**Homo sapiens CDH15 – Cadherin-15**

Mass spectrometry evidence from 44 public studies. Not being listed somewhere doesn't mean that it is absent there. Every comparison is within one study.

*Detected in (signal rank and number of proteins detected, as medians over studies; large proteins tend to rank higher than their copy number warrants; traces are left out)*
• amniotic fluid  #250 of 1700 (2 studies, 210 to 290)
• cerebrospinal fluid  #450 of 1100 (13 studies, middle half 340 to 510)
• myotubes  #1200 of 3500 (2 studies, 820 to 1600)
• urine  #1000 of 2100 (6 studies, 710 to 1200)
• skeletal muscle  #2000 of 5100 (1 study)
• RH36 cells  #1900 of 4300 (1 study)
• HSMM-C3 cells  #1900 of 4100 (1 study)
• MO3.13 cells  #1500 of 2400 (2 studies, 1000 to 2100)
• RD cells  #2800 of 7700 (2 studies, 2500 to 3100)
• iPSC-derived myoblasts  #3400 of 5700 (1 study)
• medulloblastoma  #4500 of 7200 (1 study)

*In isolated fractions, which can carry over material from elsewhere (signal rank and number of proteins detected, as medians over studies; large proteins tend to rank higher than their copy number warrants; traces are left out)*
• myotubes, culture medium  #42 of 2500 (1 study)
• cerebrospinal fluid, bead-enriched fraction  #300 of 1500 (1 study)
• urine, extracellular vesicles  #360 of 1700 (3 studies, 120 to 390)
• myoblasts, membranes  #490 of 3000 (1 study)
• MRC-5 cells, membranes  #690 of 2800 (1 study)
• rhabdomyosarcoma cells, membranes  #950 of 4500 (1 study)

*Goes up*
• cerebrospinal fluid from human patients | subarachnoid hemorrhage vs control | 1.4× (n=4)
• H9 human embryonic stem cells differentiating into induced neurons by NGN2 induction | day 1 vs day 0 of neuronal differentiation | 22× (n=2)
• H9 human embryonic stem cells differentiating into induced neurons by NGN2 induction | day 2 vs day 0 of neuronal differentiation | 30× (n=2)
• H9 human embryonic stem cells differentiating into induced neurons by NGN2 induction | day 4 vs day 0 of neuronal differentiation | 16× (n=2)
• H9 human embryonic stem cells differentiating into induced neurons by NGN2 induction | day 6 vs day 0 of neuronal differentiation | 15× (n=2); this study has 3 more such comparisons
• immortalized human KM155C25 skeletal muscle satellite cells | differentiation day 1 (24 h) vs proliferating myoblasts (day -1) | 1.3× (n=3)
• immortalized human KM155C25 skeletal muscle satellite cells | differentiation day 2 (48 h) vs proliferating myoblasts (day -1) | 1.4× (n=3)
• immortalized human KM155C25 skeletal muscle satellite cells | differentiation day 3 (72 h) vs proliferating myoblasts (day -1) | 1.6× (n=3)
• immortalized human KM155C25 skeletal muscle satellite cells | differentiation day 4 (96 h) vs proliferating myoblasts (day -1) | 1.4× (n=3)
• human MO3.13 oligodendroglial cell line | PMA (96 h) vs untreated | 2.8× (n=3)
• human MO3.13 oligodendroglial cell line | PMA vs untreated | 2× (n=3)
• immortalized human skeletal muscle cells (7304.1 line) in differentiation medium vs immortalized human skeletal muscle cells (7304.1 line) in proliferation medium | differentiation medium vs proliferation medium | quantified only in differentiated control (n=3)
• primary human myotubes differentiated in culture from skeletal muscle myoblasts in serum-free medium | day 10 vs day 1 of differentiation, without IGF1 | 1.6× (n=4)

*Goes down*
• albumin-depleted amniotic fluid from pregnant women | about 31-33 weeks vs about 20 weeks of gestation | 2× (n=7)
• albumin-depleted amniotic fluid from pregnant women | about 31-33 weeks vs about 26 weeks of gestation | 1.8× (n=7)
• high-abundance-protein-depleted serum from adult humans | COVID-19 patients vs healthy controls | 1.5× (n=7)
• cerebrospinal fluid from human donors | 0.1% blood spike-in vs no blood | 2.5× (n=4)
• human LUHMES cells differentiated towards neurons in culture | day 15 of differentiation vs day 0, wild type | 3.9× (n=3)
• urine of adult people | CKD stage 5 vs healthy controls | 4.5× (n=6)

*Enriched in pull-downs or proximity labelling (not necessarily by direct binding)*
• human cerebrospinal fluid peptides in the flow-through of mixed-mode anion exchange glycopeptide enrichment | nanoparticle set B enrichment vs no nanoparticles | 3.9× (n=2)

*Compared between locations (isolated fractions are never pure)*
• extracellular vesicles isolated by density gradient from postmortem brain tissue of individuals with Alzheimer's disease | density fraction 4 (endo-lysosomal-enriched EVs) vs fraction 1 (plasma membrane-enriched EVs) | 2.5× lower (n=8)
• Homo sapiens cerebrospinal fluid | extracellular vesicles vs input CSF | 7.9× lower (n=2, technical repeats)